Oryza sativa rps12-A (Small ribosomal subunit protein uS12cz/uS12cy) [P12149]

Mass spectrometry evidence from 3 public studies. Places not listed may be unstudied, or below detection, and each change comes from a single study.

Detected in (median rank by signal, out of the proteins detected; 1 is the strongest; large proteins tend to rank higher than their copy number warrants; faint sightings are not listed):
* seedling	rank 1500 of 4200 (1 study)
* leaf	rank 3300 of 8900 (2 studies, 2100 to 4500)

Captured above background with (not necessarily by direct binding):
* pull-down from GPX1-overexpressing line vs wild type [pull-downs from native extracts of 2-week-old rice seedlings]: 2.9x (n=3)